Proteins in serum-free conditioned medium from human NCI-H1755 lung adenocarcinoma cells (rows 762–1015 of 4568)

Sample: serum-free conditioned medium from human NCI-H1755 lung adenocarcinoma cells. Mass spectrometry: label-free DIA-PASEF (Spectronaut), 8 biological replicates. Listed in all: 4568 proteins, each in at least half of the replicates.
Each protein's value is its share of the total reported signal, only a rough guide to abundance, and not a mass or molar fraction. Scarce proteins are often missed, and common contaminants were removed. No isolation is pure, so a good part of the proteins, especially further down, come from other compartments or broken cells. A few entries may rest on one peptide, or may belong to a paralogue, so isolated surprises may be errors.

762. SEC24C [P53992] — 200 ppm, usual location: cytoplasmic vesicle and copii-coated vesicle membrane
763. PCBP2 [Q15366] — 200 ppm, usual location: nucleus and cytoplasm
764. TES [Q9UGI8] — 200 ppm, usual location: cytoplasm and cell junction
765. VEGFA [P15692] — 200 ppm, usual location: cytoplasm and nucleus
766. CAPRIN1 [Q14444] — 190 ppm, usual location: cytoplasm and cytoplasmic ribonucleoprotein granule
767. NAXE [Q8NCW5] — 190 ppm, usual location: mitochondrion and secreted
768. CTSL [P07711] — 190 ppm, usual location: lysosome and apical cell membrane
769. GMFG [O60234] — 190 ppm
770. WDR77 [Q9BQA1] — 190 ppm, usual location: nucleus and cytoplasm
771. ACTR1B [P42025] — 190 ppm, usual location: cytoplasm and cytoskeleton
772. MDK [P21741] — 190 ppm, usual location: secreted
773. PCMT1 [P22061] — 190 ppm, usual location: cytoplasm and cytosol
774. PITHD1 [Q9GZP4] — 190 ppm, usual location: cytoplasm
775. COL6A3 [P12111] — 190 ppm, usual location: secreted and extracellular space
776. MTHFD1 [P11586] — 190 ppm, usual location: cytoplasm
777. NLN [Q9BYT8] — 190 ppm, usual location: mitochondrion and cytoplasm
778. PDCD5 [O14737] — 190 ppm
779. SEC31A [O94979] — 190 ppm, usual location: cytoplasm and cytoplasmic vesicle
780. IARS2 [Q9NSE4] — 190 ppm, usual location: mitochondrion
781. GRHPR [Q9UBQ7] — 190 ppm
782. SRM [P19623] — 190 ppm
783. EIF3A [Q14152] — 190 ppm, usual location: cytoplasm
784. ABHD14B [Q96IU4] — 190 ppm, usual location: cytoplasm and nucleus
785. CCT6A [P40227] — 190 ppm, usual location: cytoplasm
786. SEC23A [Q15436] — 190 ppm, usual location: cytoplasmic vesicle and copii-coated vesicle membrane
787. RAD23A [P54725] — 190 ppm, usual location: nucleus
788. ACAT1 [P24752] — 190 ppm, usual location: mitochondrion
789. RPL18 [Q07020] — 190 ppm, usual location: cytoplasm and cytosol
790. BUB3 [O43684] — 190 ppm, usual location: nucleus and chromosome
791. USP14 [P54578] — 190 ppm, usual location: cytoplasm and cell membrane
792. SERPINB9 [P50453] — 190 ppm, usual location: cytoplasm
793. LAMP1 [P11279] — 190 ppm, usual location: lysosome and endosome membrane
794. PSAT1 [Q9Y617] — 190 ppm
795. B4GAT1 [O43505] — 190 ppm, usual location: Golgi
796. NME3 [Q13232] — 190 ppm, usual location: mitochondrion and cytoplasm
797. CALD1 [Q05682] — 180 ppm, usual location: cytoplasm and cytoskeleton
798. PSMD13 [Q9UNM6] — 180 ppm
799. FTL [P02792] — 180 ppm, usual location: cytoplasmic vesicle and autophagosome
800. DNASE2 [O00115] — 180 ppm, usual location: lysosome
801. EIF4EBP1 [Q13541] — 180 ppm, usual location: cytoplasm and nucleus
802. SGTA [O43765] — 180 ppm, usual location: cytoplasm and nucleus
803. CNPY2 [Q9Y2B0] — 180 ppm, usual location: endoplasmic reticulum
804. SNX2 [O60749] — 180 ppm, usual location: early endosome membrane and cell projection
805. SBDS [Q9Y3A5] — 180 ppm, usual location: cytoplasm and nucleus
806. PTGDS [P41222] — 180 ppm, usual location: rough endoplasmic reticulum and nucleus
807. RPS19 [P39019] — 180 ppm, usual location: cytoplasm and nucleus
808. YAP1 [P46937] — 180 ppm, usual location: cytoplasm and nucleus
809. UBFD1 [O14562] — 180 ppm
810. PCBP1 [Q15365] — 180 ppm, usual location: nucleus and cytoplasm
811. EIF3K [Q9UBQ5] — 180 ppm, usual location: nucleus and cytoplasm
812. PPP2CA [P67775] — 180 ppm, usual location: cytoplasm and nucleus
813. SRSF2 [Q01130] — 180 ppm, usual location: nucleus and nucleoplasm
814. PLOD1 [Q02809] — 180 ppm, usual location: rough endoplasmic reticulum membrane
815. PSMB9 [P28065] — 180 ppm, usual location: cytoplasm and nucleus
816. ERP44 [Q9BS26] — 180 ppm, usual location: endoplasmic reticulum
817. JPT1 [Q9UK76] — 180 ppm, usual location: nucleus and cytoplasm
818. NIT2 [Q9NQR4] — 180 ppm, usual location: cytoplasm
819. NUDT21 [O43809] — 180 ppm, usual location: nucleus and cytoplasm
820. GFUS [Q13630] — 180 ppm
821. SNRPA1 [P09661] — 180 ppm, usual location: nucleus
822. CPSF1 [Q10570] — 180 ppm, usual location: nucleus and nucleoplasm
823. ATP5F1B [P06576] — 180 ppm, usual location: mitochondrion
824. VTA1 [Q9NP79] — 180 ppm, usual location: cytoplasm and endosome membrane
825. ALDH2 [P05091] — 180 ppm, usual location: mitochondrion
826. MCM2 [P49736] — 180 ppm, usual location: nucleus and chromosome
827. MACF1 [Q9UPN3] — 180 ppm, usual location: cytoplasm and cytoskeleton
828. EIF3C [Q99613] — 180 ppm, usual location: cytoplasm
829. CAPZA2 [P47755] — 180 ppm
830. PLIN3 [O60664] — 180 ppm, usual location: lipid droplet and endosome membrane
831. MT1E [P04732] — 170 ppm
832. PDGFA [P04085] — 170 ppm, usual location: secreted
833. CTSA [P10619] — 170 ppm, usual location: lysosome
834. CARS1 [P49589] — 170 ppm, usual location: cytoplasm
835. PITPNB [P48739] — 170 ppm, usual location: Golgi and endoplasmic reticulum
836. PTPRF [P10586] — 170 ppm, usual location: membrane
837. PPT1 [P50897] — 170 ppm, usual location: lysosome and secreted
838. ADGRG6 [Q86SQ4] — 170 ppm, usual location: cell membrane
839. ME2 [P23368] — 170 ppm, usual location: mitochondrion
840. PPA2 [Q9H2U2] — 170 ppm, usual location: mitochondrion
841. RPS3A [P61247] — 170 ppm, usual location: cytoplasm and nucleus
842. COX6B1 [P14854] — 170 ppm, usual location: mitochondrion
843. SQSTM1 [Q13501] — 170 ppm, usual location: cytoplasmic vesicle and autophagosome
844. NCOA6 [Q14686] — 170 ppm, usual location: nucleus
845. ATP5F1D [P30049] — 170 ppm, usual location: mitochondrion
846. EIF4A3 [P38919] — 170 ppm, usual location: nucleus and cytoplasm
847. EPDR1 [Q9UM22] — 170 ppm, usual location: lysosome and secreted
848. TUBA4A [P68366] — 170 ppm, usual location: cytoplasm and cytoskeleton
849. CARHSP1 [Q9Y2V2] — 170 ppm, usual location: cytoplasm and p-body
850. VBP1 [P61758] — 170 ppm, usual location: cytoplasm and nucleus
851. C2orf69 [Q8N8R5] — 170 ppm, usual location: mitochondrion
852. ATP6V1A [P38606] — 170 ppm, usual location: cytoplasm and cytosol
853. CUTC [Q9NTM9] — 170 ppm, usual location: cytoplasm and nucleus
854. SNRPD1 [P62314] — 170 ppm, usual location: cytoplasm and cytosol
855. SCAF4 [O95104] — 170 ppm, usual location: nucleus
856. MCM6 [Q14566] — 170 ppm, usual location: nucleus and chromosome
857. ACTR1A [P61163] — 170 ppm, usual location: cytoplasm and cytoskeleton
858. TFG [Q92734] — 170 ppm, usual location: endoplasmic reticulum
859. CHLSN [Q9BRJ6] — 170 ppm, usual location: secreted
860. SRSF1 [Q07955] — 170 ppm, usual location: cytoplasm and nucleus
861. RPL23 [P62829] — 170 ppm, usual location: cytoplasm
862. ABI1 [Q8IZP0] — 170 ppm, usual location: cytoplasm and nucleus
863. BMPER [Q8N8U9] — 170 ppm, usual location: secreted
864. SRSF9 [Q13242] — 160 ppm, usual location: nucleus
865. GLRX [P35754] — 160 ppm, usual location: cytoplasm
866. EIF3L [Q9Y262] — 160 ppm, usual location: cytoplasm
867. RO60 [P10155] — 160 ppm, usual location: cytoplasm
868. PGK2 [P07205] — 160 ppm, usual location: cytoplasm
869. PFDN4 [Q9NQP4] — 160 ppm, usual location: nucleus and cytoplasm
870. SOD2 [P04179] — 160 ppm, usual location: mitochondrion
871. RPS5 [P46782] — 160 ppm, usual location: cytoplasm and nucleus
872. RPL31 [P62899] — 160 ppm, usual location: cytoplasm
873. TSNAX [Q99598] — 160 ppm, usual location: cytoplasm and perinuclear region
874. ATXN2L [Q8WWM7] — 160 ppm, usual location: membrane and cytoplasm
875. PTPRD [P23468] — 160 ppm, usual location: membrane
876. ALCAM [Q13740] — 160 ppm, usual location: cell membrane and cell projection
877. RPS25 [P62851] — 160 ppm, usual location: cytoplasm
878. LRRC59 [Q96AG4] — 160 ppm, usual location: microsome membrane and endoplasmic reticulum
879. VPS26A [O75436] — 160 ppm, usual location: cytoplasm and endosome membrane
880. CRIP1 [P50238] — 160 ppm
881. EEF1E1 [O43324] — 160 ppm, usual location: cytoplasm and cytosol
882. CANT1 [Q8WVQ1] — 160 ppm, usual location: endoplasmic reticulum and Golgi
883. HNRNPUL2 [Q1KMD3] — 160 ppm, usual location: nucleus
884. GORASP2 [Q9H8Y8] — 160 ppm, usual location: Golgi and endoplasmic reticulum
885. GCSH [P23434] — 160 ppm, usual location: mitochondrion
886. COPB1 [P53618] — 160 ppm, usual location: cytoplasm and Golgi
887. QDPR [P09417] — 160 ppm
888. LMAN2 [Q12907] — 160 ppm, usual location: endoplasmic reticulum and Golgi
889. NAPA [P54920] — 160 ppm, usual location: cell membrane
890. CXCL5 [P42830] — 160 ppm, usual location: secreted
891. PIN4 [Q9Y237] — 160 ppm, usual location: nucleus and nucleolus
892. PTMA [P06454] — 160 ppm, usual location: nucleus
893. HCFC1 [P51610] — 160 ppm, usual location: cytoplasm and nucleus
894. CAPG [P40121] — 160 ppm, usual location: nucleus and cytoplasm
895. G3BP1 [Q13283] — 160 ppm, usual location: cytoplasm and cytosol
896. PPIL1 [Q9Y3C6] — 160 ppm, usual location: nucleus
897. PDLIM7 [Q9NR12] — 160 ppm, usual location: cytoplasm and cytoskeleton
898. CZIB [Q9NWV4] — 150 ppm
899. VARS1 [P26640] — 150 ppm
900. ALDH16A1 [Q8IZ83] — 150 ppm
901. DCTPP1 [Q9H773] — 150 ppm, usual location: mitochondrion and nucleus
902. MYCBP [Q99417] — 150 ppm, usual location: cytoplasm and nucleus
903. LARP1 [Q6PKG0] — 150 ppm, usual location: cytoplasm and cytoplasmic granule
904. FRZB [Q92765] — 150 ppm, usual location: secreted
905. MAP2K2 [P36507] — 150 ppm, usual location: cytoplasm and membrane
906. DTYMK [P23919] — 150 ppm
907. PPP1CB [P62140] — 150 ppm, usual location: cytoplasm and nucleus
908. EIF3D [O15371] — 150 ppm, usual location: cytoplasm
909. PPP3CC [P48454] — 150 ppm, usual location: mitochondrion
910. ATIC [P31939] — 150 ppm, usual location: cytoplasm and cytosol
911. LSM12 [Q3MHD2] — 150 ppm, usual location: cytoplasm
912. PSPC1 [Q8WXF1] — 150 ppm, usual location: nucleus and nucleolus
913. HSPA4L [O95757] — 150 ppm, usual location: cytoplasm and nucleus
914. PIN1 [Q13526] — 150 ppm, usual location: nucleus and cytoplasm
915. CRYZ [Q08257] — 150 ppm, usual location: cytoplasm
916. AK1 [P00568] — 150 ppm, usual location: cytoplasm
917. RAB2A [P61019] — 150 ppm, usual location: endoplasmic reticulum and melanosome
918. NAA10 [P41227] — 150 ppm, usual location: cytoplasm and nucleus
919. TSPAN14 [Q8NG11] — 150 ppm, usual location: cell membrane
920. RPS7 [P62081] — 150 ppm, usual location: cytoplasm and cytoskeleton
921. FAM3C [Q92520] — 150 ppm, usual location: secreted and cytoplasmic vesicle
922. PPP5C [P53041] — 150 ppm, usual location: nucleus and cytoplasm
923. DYNC1I2 [Q13409] — 150 ppm, usual location: cytoplasm and cytoskeleton
924. GMPS [P49915] — 150 ppm, usual location: cytoplasm and cytosol
925. AIMP2 [Q13155] — 150 ppm, usual location: cytoplasm and cytosol
926. PROCR [Q9UNN8] — 150 ppm, usual location: membrane
927. CCN2 [P29279] — 150 ppm, usual location: secreted and extracellular space
928. TIPRL [O75663] — 150 ppm, usual location: cytoplasm
929. ACTA2/ACTG2 [P62736] — 150 ppm, usual location: cytoplasm and cytoskeleton
930. PSMC3 [P17980] — 150 ppm, usual location: cytoplasm and nucleus
931. PMM2 [O15305] — 150 ppm, usual location: cytoplasm
932. BCCIP [Q9P287] — 150 ppm, usual location: nucleus and cytoplasm
933. TPP1 [O14773] — 150 ppm, usual location: lysosome and melanosome
934. TMEM106B [Q9NUM4] — 150 ppm, usual location: late endosome membrane and lysosome
935. SEC22B [O75396] — 150 ppm, usual location: endoplasmic reticulum and Golgi
936. CFB [P00751] — 150 ppm, usual location: secreted and cell surface
937. SCRN1 [Q12765] — 150 ppm, usual location: cytoplasm
938. SRSF7 [Q16629] — 150 ppm, usual location: nucleus and cytoplasm
939. EIF2A [Q9BY44] — 150 ppm
940. PSMD9 [O00233] — 150 ppm
941. MAP2 [P11137] — 150 ppm, usual location: cytoplasm and cytoskeleton
942. DDX21 [Q9NR30] — 150 ppm, usual location: nucleus and nucleolus
943. PSMD12 [O00232] — 150 ppm
944. PSMD14 [O00487] — 150 ppm
945. IRS1 [P35568] — 150 ppm, usual location: cytoplasm and nucleus
946. HYDIN [Q4G0P3] — 150 ppm, usual location: cell projection and cilium
947. FHL1 [Q13642] — 150 ppm, usual location: cytoplasm and nucleus
948. ETF1 [P62495] — 150 ppm, usual location: cytoplasm
949. UCHL5 [Q9Y5K5] — 150 ppm, usual location: cytoplasm and nucleus
950. CANX [P27824] — 150 ppm, usual location: endoplasmic reticulum and mitochondrion
951. HPCAL1 [P37235] — 140 ppm, usual location: membrane
952. GLOD4 [Q9HC38] — 140 ppm, usual location: mitochondrion
953. TUBB2A [Q13885] — 140 ppm, usual location: cytoplasm and cytoskeleton
954. NAP1L4 [Q99733] — 140 ppm, usual location: nucleus and cytoplasm
955. BPNT1 [O95861] — 140 ppm
956. GCLM [P48507] — 140 ppm
957. RECQL [P46063] — 140 ppm, usual location: nucleus
958. TNPO1 [Q92973] — 140 ppm, usual location: cytoplasm and nucleus
959. TIMM13 [Q9Y5L4] — 140 ppm, usual location: mitochondrion
960. FAM53C [Q9NYF3] — 140 ppm
961. CHMP1B [Q7LBR1] — 140 ppm, usual location: cytoplasm and cytosol
962. CHMP1A [Q9HD42] — 140 ppm, usual location: cytoplasm and endosome membrane
963. GSTM3 [P21266] — 140 ppm, usual location: cytoplasm
964. TSC22D1 [Q15714] — 140 ppm, usual location: cytoplasm and nucleus
965. PDLIM4 [P50479] — 140 ppm, usual location: cytoplasm and cytoskeleton
966. KTN1 [Q86UP2] — 140 ppm, usual location: endoplasmic reticulum
967. MAP1LC3B2/MAP1LC3B [A6NCE7] — 140 ppm, usual location: cytoplasmic vesicle and autophagosome membrane
968. RPL13 [P26373] — 140 ppm, usual location: cytoplasm
969. PSMD6 [Q15008] — 140 ppm
970. BZW2 [Q9Y6E2] — 140 ppm, usual location: cytoplasm
971. GATD3 [P0DPI2] — 140 ppm, usual location: mitochondrion
972. RPL7A [P62424] — 140 ppm, usual location: cytoplasm
973. GM2A [P17900] — 140 ppm, usual location: lysosome
974. NECTIN2 [Q92692] — 140 ppm, usual location: cell membrane
975. RPS23 [P62266] — 140 ppm, usual location: cytoplasm and cytosol
976. EIF4G2 [P78344] — 140 ppm
977. COPE [O14579] — 140 ppm, usual location: cytoplasm and Golgi
978. BTD [P43251] — 140 ppm, usual location: secreted and extracellular space
979. ABCE1 [P61221] — 140 ppm, usual location: cytoplasm and mitochondrion
980. OSBP [P22059] — 140 ppm, usual location: cytoplasm and cytosol
981. FCGBP [Q9Y6R7] — 140 ppm, usual location: secreted
982. HGS [O14964] — 140 ppm, usual location: cytoplasm and early endosome membrane
983. UFC1 [Q9Y3C8] — 140 ppm
984. PAM [P19021] — 140 ppm, usual location: cytoplasmic vesicle and secretory vesicle membrane
985. AP2A1 [O95782] — 140 ppm, usual location: cell membrane and membrane
986. SF3A2 [Q15428] — 140 ppm, usual location: nucleus
987. PSMD11 [O00231] — 140 ppm, usual location: nucleus and cytoplasm
988. DKK3 [Q9UBP4] — 140 ppm, usual location: secreted
989. PRPS2 [P11908] — 140 ppm
990. RPL27A [P46776] — 140 ppm, usual location: cytoplasm
991. RPL26 [P61254] — 140 ppm, usual location: cytoplasm
992. SDCBP [O00560] — 140 ppm, usual location: cell junction and focal adhesion
993. SUPT16H [Q9Y5B9] — 140 ppm, usual location: nucleus and chromosome
994. SRC [P12931] — 140 ppm, usual location: cell membrane and mitochondrion
995. BMP1 [P13497] — 140 ppm, usual location: Golgi and secreted
996. YARS1 [P54577] — 140 ppm, usual location: cytoplasm and nucleus
997. ACTL6A [O96019] — 140 ppm, usual location: nucleus
998. G3BP2 [Q9UN86] — 140 ppm, usual location: cytoplasm and stress granule
999. RBBP7 [Q16576] — 140 ppm, usual location: nucleus
1000. NUDT9 [Q9BW91] — 140 ppm, usual location: mitochondrion
1001. CRIP2 [P52943] — 140 ppm
1002. PPIAL4G [P0DN37] — 140 ppm, usual location: cytoplasm
1003. SEMA3C [Q99985] — 140 ppm, usual location: secreted
1004. ITGB1 [P05556] — 130 ppm, usual location: cell membrane and cell projection
1005. HNRNPH1 [P31943] — 130 ppm, usual location: nucleus and nucleoplasm
1006. SERPINB8 [P50452] — 130 ppm, usual location: cytoplasm
1007. PIR [O00625] — 130 ppm, usual location: nucleus and cytoplasm
1008. RPS27 [P42677] — 130 ppm, usual location: cytoplasm and nucleus
1009. RTCB [Q9Y3I0] — 130 ppm, usual location: nucleus and cytoplasm
1010. RIDA [P52758] — 130 ppm, usual location: cytoplasm and nucleus
1011. LBR [Q14739] — 130 ppm, usual location: nucleus and endoplasmic reticulum
1012. EIF3I [Q13347] — 130 ppm, usual location: cytoplasm
1013. BCAT1 [P54687] — 130 ppm, usual location: cytoplasm
1014. GRSF1 [Q12849] — 130 ppm, usual location: mitochondrion and cytoplasm
1015. HNRNPH3 [P31942] — 130 ppm, usual location: nucleus